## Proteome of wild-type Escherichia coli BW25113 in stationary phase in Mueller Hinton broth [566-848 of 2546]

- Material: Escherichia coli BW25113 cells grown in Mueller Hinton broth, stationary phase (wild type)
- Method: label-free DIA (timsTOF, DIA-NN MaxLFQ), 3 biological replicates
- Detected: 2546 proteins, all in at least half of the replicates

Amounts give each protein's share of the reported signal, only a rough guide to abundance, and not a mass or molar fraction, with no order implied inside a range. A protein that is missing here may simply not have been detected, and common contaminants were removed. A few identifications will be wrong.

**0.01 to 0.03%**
- Multidrug efflux pump subunit AcrB (acrB)
- Aerotaxis receptor (aer)
- Putative acyl-CoA dehydrogenase AidB (aidB)
- Allantoinase (allB)
- Phytase AppA (appA)
- Adenine phosphoribosyltransferase (apt)
- Argininosuccinate synthase (argG)
- Arginine--tRNA ligase (argS)
- 3-dehydroquinate synthase (aroB)
- Chorismate synthase (aroC)
- Phospho-2-dehydro-3-deoxyheptonate aldolase, Phe-sensitive (aroG)
- Shikimate kinase 1 (aroK)
- Putative ABC transporter arginine-binding protein 2 (artI)
- Succinylornithine transaminase (astC)
- ATP synthase subunit delta (atpH)
- Outer membrane protein assembly factor BamC (bamC)
- Outer membrane protein assembly factor BamD (bamD)
- Large ribosomal subunit assembly factor BipA (bipA)
- Outer membrane lipoprotein Blc (blc)
- Vitamin B12 transporter BtuB (btuB)
- Thioredoxin/glutathione peroxidase BtuE (btuE)
- Carbonic anhydrase 2 (can)
- Carbamoyl phosphate synthase small chain (carA)
- Carbamoyl phosphate synthase large chain (carB)
- Cytidine deaminase (cdd)
- Quinone reductase (chrR)
- ATP-dependent Clp protease ATP-binding subunit ClpX (clpX)
- Cytidylate kinase (cmk)
- Chaperedoxin (cnoX)
- Copper-exporting P-type ATPase (copA)
- Cell division coordinator CpoB (cpoB)
- Clamp-binding protein CrfC (crfC)
- NADPH-dependent curcumin reductase (curA)
- D-serine/D-alanine/glycine transporter (cycA)
- Glutathione/L-cysteine transport system ATP-binding/permease protein CydD (cydD)
- Cytochrome bo(3) ubiquinol oxidase subunit 2 (cyoA)
- Serine acetyltransferase (cysE)
- Siroheme synthase (cysG)
- Sulfite reductase [NADPH] flavoprotein alpha-component (cysJ)
- 3'(2'),5'-bisphosphate nucleotidase CysQ (cysQ)
- Cysteine--tRNA ligase (cysS)
- D-alanyl-D-alanine carboxypeptidase DacA (dacA)
- Alanine racemase, catabolic (dadX)
- dCTP deaminase (dcd)
- Dipeptidyl carboxypeptidase (dcp)
- Aerobic C4-dicarboxylate transport protein (dctA)
- D-alanine--D-alanine ligase A (ddlA)
- D-alanine--D-alanine ligase B (ddlB)
- Peptide deformylase (def)
- Periplasmic pH-dependent serine endoprotease DegQ (degQ)
- GTPase Der (der)
- PEP-dependent dihydroxyacetone kinase, dihydroxyacetone-binding subunit DhaK (dhaK)
- PEP-dependent dihydroxyacetone kinase, phosphoryl donor subunit DhaM (dhaM)
- RNA polymerase-binding transcription factor DksA (dksA)
- Quinone-dependent D-lactate dehydrogenase (dld)
- D-malate dehydrogenase [decarboxylating] (dmlA)
- Outer membrane lipoprotein DolP (dolP)
- Deoxyuridine 5'-triphosphate nucleotidohydrolase (dut)
- Probable GTP-binding protein EngB (engB)
- Protein FdhE (fdhE)
- Probable iron export ATP-binding protein FetA (fetA)
- Probable protein adenylyltransferase Fic (fic)
- Type-1 fimbrial protein, A chain (fimA)
- Flagellar hook-associated protein 3 (flgL)
- Negative regulator of flagellin synthesis (flgM)
- Dihydrofolate reductase (folA)
- Bifunctional protein FolD (folD)
- GTP cyclohydrolase 1 (folE)
- Dihydroneopterin triphosphate 2'-epimerase (folX)
- Fumarate reductase flavoprotein subunit (frdA)
- Signal recognition particle receptor FtsY (ftsY)
- Lactaldehyde reductase (fucO)
- UTP--glucose-1-phosphate uridylyltransferase (galF)
- Galactokinase (galK)
- Aldose 1-epimerase (galM)
- Glyoxylate/hydroxypyruvate reductase B (ghrB)
- Protein GlcG (glcG)
- UDP-galactopyranose mutase (glf)
- 1,4-alpha-glucan branching enzyme GlgB (glgB)
- Glycogen phosphorylase (glgP)
- Glucokinase (glk)
- Bifunctional protein GlmU (glmU)
- Glutamine transport ATP-binding protein GlnQ (glnQ)
- Glutamine--tRNA ligase (glnS)
- Lactoylglutathione lyase (gloA)
- Glycerophosphodiester phosphodiesterase, periplasmic (glpQ)
- Glycerol-3-phosphate transporter (glpT)
- Glutamate synthase [NADPH] large chain (gltB)
- Glutamate synthase [NADPH] small chain (gltD)
- Glycine--tRNA ligase alpha subunit (glyQ)
- 2,3-bisphosphoglycerate-independent phosphoglycerate mutase (gpmI)
- L-glyceraldehyde 3-phosphate reductase (gpr)
- Glycerol-3-phosphate dehydrogenase [NAD(P)+] (gpsA)
- Glutaredoxin 2 (grxB)
- Glutathione synthetase (gshB)
- DNA gyrase subunit B (gyrB)
- Delta-aminolevulinic acid dehydratase (hemB)
- Modulator of FtsH protease HflC (hflC)
- Histidine-binding periplasmic protein (hisJ)
- Bifunctional protein HldE (hldE)
- Hypoxanthine phosphoribosyltransferase (hpt)
- ATP-dependent RNA helicase HrpA (hrpA)
- Hydrogenase-1 small chain (hyaA)
- Probable Ni/Fe-hydrogenase 1 B-type cytochrome subunit (hyaC)
- Ketol-acid reductoisomerase (NADP(+)) (ilvC)
- Branched-chain-amino-acid aminotransferase (ilvE)
- 4-hydroxy-3-methylbut-2-en-1-yl diphosphate synthase (flavodoxin) (ispG)
- HTH-type transcriptional regulator KdgR (kdgR)
- Elongation factor 4 (lepA)
- DNA ligase (ligA)
- Metalloprotease LoiP (loiP)
- Penicillin-binding protein activator LpoB (lpoB)
- Lipopolysaccharide export system protein LptA (lptA)
- Lipopolysaccharide export system ATP-binding protein LptB (lptB)
- 3-hydroxy-5-phosphonooxypentane-2,4-dione thiolase (lsrF)
- Low specificity L-threonine aldolase (ltaE)
- Maltose/maltodextrin import ATP-binding protein MalK (malK)
- PTS system mannose-specific EIIC component (manY)
- Methionine aminopeptidase (map)
- Multidrug resistance protein MdtF (mdtF)
- Methionine--tRNA ligase (metG)
- S-adenosylmethionine synthase (metK)
- Bifunctional aspartokinase/homoserine dehydrogenase 2 (metL)
- Septum site-determining protein MinC (minC)
- Intermembrane phospholipid transport system lipoprotein MlaA (mlaA)
- Intermembrane phospholipid transport system binding protein MlaD (mlaD)
- Molybdopterin molybdenumtransferase (moeA)
- Molybdopterin adenylyltransferase (mog)
- UDP-N-acetylmuramate--L-alanyl-gamma-D-glutamyl-meso-2,6-diaminoheptandioate ligase (mpl)
- Transcriptional repressor MprA (mprA)
- Peptide methionine sulfoxide reductase MsrA (msrA)
- Mlc titration factor A (mtfA)
- PTS system mannitol-specific EIICBA component (mtlA)
- Mannitol-1-phosphate 5-dehydrogenase (mtlD)
- G/U mismatch-specific DNA glycosylase (mug)
- NH(3)-dependent NAD(+) synthetase (nadE)
- Putative N-acetylmannosamine-6-phosphate 2-epimerase (nanE)
- Nitrate/nitrite response regulator protein NarL (narL)
- Ribonucleoside-diphosphate reductase 1 subunit beta (nrdB)
- NADH-quinone oxidoreductase subunit E (nuoE)
- NADH-quinone oxidoreductase subunit K (nuoK)
- Protease 7 (ompT)
- Oligopeptide transport system permease protein OppC (oppC)
- Oligoribonuclease (orn)
- Gamma-aminobutyraldehyde dehydrogenase (patD)
- Erythronate-4-phosphate dehydrogenase (pdxB)
- Pyridoxine 5'-phosphate synthase (pdxJ)
- Peptidase E (pepE)
- Xaa-Pro aminopeptidase (pepP)
- Pyruvate formate-lyase 1-activating enzyme (pflA)
- CDP-diacylglycerol--glycerol-3-phosphate 3-phosphatidyltransferase (pgsA)
- Bifunctional chorismate mutase/prephenate dehydratase (pheA)
- Phosphate-specific transport system accessory protein PhoU (phoU)
- Metalloprotease PmbA (pmbA)
- Nicotinamidase (pncA)
- NAD(P) transhydrogenase subunit beta (pntB)
- DNA polymerase I (polA)
- Phosphoenolpyruvate carboxylase (ppc)
- Peptidyl-prolyl cis-trans isomerase A (ppiA)
- Peptidyl-prolyl cis-trans isomerase C (ppiC)
- Periplasmic chaperone PpiD (ppiD)
- Pyrimidine/purine nucleotide 5'-monophosphate nucleosidase (ppnN)
- NAD-dependent dihydropyrimidine dehydrogenase subunit PreA (preA)
- Oligopeptidase A (prlC)
- Ribosomal protein uL3 glutamine methyltransferase (prmB)
- Gamma-glutamyl phosphate reductase (proA)
- Proline/betaine transporter (proP)
- RNA chaperone ProQ (proQ)
- Multifunctional Ser/Thr-tRNA deacylase ProXp-y (proXp-y)
- 2-methylcitrate synthase (prpC)
- 2-methylcitrate dehydratase (prpD)
- CDP-diacylglycerol--serine O-phosphatidyltransferase PssA (pssA)
- Amidophosphoribosyltransferase (purF)
- Phosphoribosylformylglycinamidine cyclo-ligase (purM)
- HTH-type transcriptional repressor PurR (purR)
- Formyltetrahydrofolate deformylase (purU)
- Dihydroorotase (pyrC)
- Protein QmcA (qmcA)
- Transcriptional regulatory protein RcsB (rcsB)
- Phosphotransferase RcsD (rcsD)
- Outer membrane lipoprotein RcsF (rcsF)
- Glucose-1-phosphate thymidylyltransferase 1 (rfbA)
- dTDP-glucose 4,6-dehydratase 1 (rfbB)
- ATP-dependent RNA helicase RhlB (rhlB)
- GTP cyclohydrolase-2 (ribA)
- Riboflavin synthase (ribC)
- Ribosome maturation factor RimM (rimM)
- Ribonuclease E (rne)
- Ribonuclease R (rnr)
- Right origin-binding protein (rob)
- Cytoskeleton protein RodZ (rodZ)
- RNA polymerase sigma-54 factor (rpoN)
- Small ribosomal subunit protein bS21 (rpsU)
- Regulator of sigma D (rsd)
- Sigma-E factor regulatory protein RseB (rseB)
- Ribosomal small subunit pseudouridine synthase A (rsuA)
- Protein translocase subunit SecY (secY)
- Negative modulator of initiation of replication (seqA)
- SsrA-binding protein (smpB)
- Superoxide dismutase [Cu-Zn] (sodC)
- Biosynthetic arginine decarboxylase (speA)
- Stationary-phase-induced ribosome-associated protein (sra)
- ATP-dependent RNA helicase SrmB (srmB)
- Serine/threonine transporter SstT (sstT)
- L-threonine dehydratase catabolic TdcB (tdcB)
- Propionate kinase (tdcD)
- Tellurite methyltransferase (tehB)
- Bifunctional aspartokinase/homoserine dehydrogenase 1 (thrA)
- Threonine synthase (thrC)
- Tol-Pal system protein TolB (tolB)
- Methyl-accepting chemotaxis protein III (trg)
- tRNA (cytidine/uridine-2'-O-)-methyltransferase TrmJ (trmJ)
- Tryptophan synthase beta chain (trpB)
- Trp operon repressor (trpR)
- Thioredoxin reductase (trxB)
- Nucleoside-specific channel-forming protein Tsx (tsx)
- L(+)-tartrate dehydratase subunit alpha (ttdA)
- L(+)-tartrate dehydratase subunit beta (ttdB)
- Ubiquinone/menaquinone biosynthesis C-methyltransferase UbiE (ubiE)
- Universal stress protein D (uspD)
- Mannonate dehydratase (uxuA)
- Putative glycosyltransferase WbbK (wbbK)
- Exodeoxyribonuclease 7 small subunit (xseB)
- UPF0253 protein YaeP (yaeP)
- Nucleoid-associated protein YbaB (ybaB)
- UPF0250 protein YbeD (ybeD)
- PhoH-like protein (ybeZ)
- Putative acyl-CoA thioester hydrolase YbhC (ybhC)
- UPF0194 membrane protein YbhG (ybhG)
- Uncharacterized protein YbiB (ybiB)
- Probable L,D-transpeptidase YbiS (ybiS)
- Uncharacterized protein YccU (yccU)
- Probable phosphatase YcdX (ycdX)
- Chaperone protein YcdY (ycdY)
- Large ribosomal RNA subunit accumulation protein YceD (yceD)
- 7-methyl-GTP pyrophosphatase (yceF)
- UPF0502 protein YceH (yceH)
- Protein YchN (ychN)
- Protein YciE (yciE)
- Protein YciI (yciI)
- Uncharacterized protein YciO (yciO)
- Probable pyruvate-flavodoxin oxidoreductase (ydbK)
- 2-oxoadipate dioxygenase/decarboxylase (ydcJ)
- Bifunctional polyhydroxybutyrate synthase / ABC transporter periplasmic binding protein (ydcS)
- Uncharacterized protein YdcY (ydcY)
- Protein YdhQ (ydhQ)
- Methylglyoxal reductase YeaE (yeaE)
- Uncharacterized lipoprotein YeaY (yeaY)
- Uncharacterized protein YecA (yecA)
- Uncharacterized lipoprotein YedD (yedD)
- Protein YeeZ (yeeZ)
- Glycine betaine-binding protein YehZ (yehZ)
- Elongation factor P-like protein (yeiP)
- Epimerase family protein YfcH (yfcH)
- Dye-decolorizing peroxidase YfeX (yfeX)
- Uncharacterized tRNA/rRNA methyltransferase YfiF (yfiF)
- Uncharacterized protein YgaM (ygaM)
- Uncharacterized sugar kinase YgcE (ygcE)
- Uncharacterized protein YgiM (ygiM)
- Uncharacterized N-acetyltransferase YhbS (yhbS)
- Uncharacterized protein YheO (yheO)
- Uncharacterized oxidoreductase YhhX (yhhX)
- Uncharacterized protein YhiI (yhiI)
- Protein YibA (yibA)
- Uncharacterized protein YibN (yibN)
- Endoribonuclease YicC (yicC)
- AsmA family protein YicH (yicH)
- Membrane protein insertase YidC (yidC)
- Der GTPase-activating protein YihI (yihI)
- Alpha-D-glucose 1-phosphate phosphatase YihX (yihX)
- HTH-type transcriptional regulator YjdC (yjdC)
- Uncharacterized protein YjdI (yjdI)
- UPF0482 protein YnfB (ynfB)
- RutC family protein YoaB (yoaB)
- N(4)-acetylcytidine amidohydrolase (yqfB)
- HTH-type transcriptional regulator YqhC (yqhC)
- NADPH-dependent aldehyde reductase YqhD (yqhD)
- Glutathionyl-hydroquinone reductase YqjG (yqjG)
- Uncharacterized protein YqjK (yqjK)
- Galactofuranose-binding protein YtfQ (ytfQ)
- Cell division protein ZapA (zapA)
- Cell division protein ZapD (zapD)
- Glucose-6-phosphate 1-dehydrogenase (zwf)